Schizosaccharomyces pombe nca2 Nuclear control of ATPase protein 2

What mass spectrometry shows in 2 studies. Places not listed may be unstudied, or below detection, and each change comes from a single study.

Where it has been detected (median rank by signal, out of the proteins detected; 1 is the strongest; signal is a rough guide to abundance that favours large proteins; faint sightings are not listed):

cultured cells  rank 2400 of 3600 (1 study)

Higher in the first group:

phosphate-free medium for 8 h vs before starvation — Schizosaccharomyces pombe whole-cell lysates — 1.5-fold
phosphate-free medium for 12 h vs before starvation — Schizosaccharomyces pombe whole-cell lysates — 1.8-fold
phosphate-free medium for 24 h vs before starvation — Schizosaccharomyces pombe whole-cell lysates — 2.1-fold